C4B63_90g46 (Putative cysteine synthase) in Trypanosoma cruzi

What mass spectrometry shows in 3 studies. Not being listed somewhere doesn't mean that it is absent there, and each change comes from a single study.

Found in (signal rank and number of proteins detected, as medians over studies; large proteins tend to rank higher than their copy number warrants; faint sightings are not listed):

trypomastigotes — rank 260 of 2300 (1 study)
cultured cells (Trypanosoma cruzi with Rattus norvegicus) — rank 330 of 3100 (1 study)
cultured cells — rank 450 of 3200 (1 study)

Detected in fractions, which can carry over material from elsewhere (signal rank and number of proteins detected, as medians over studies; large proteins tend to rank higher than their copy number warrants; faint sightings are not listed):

cultured cells, soluble fraction — rank 260 of 2000 (1 study)

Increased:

Trypanosoma cruzi Sylvio X10 metacyclic trypomastigotes purified from culture vs Trypanosoma cruzi Sylvio X10 epimastigotes from axenic culture | metacyclic trypomastigotes vs epimastigotes | 2.6x (n=4)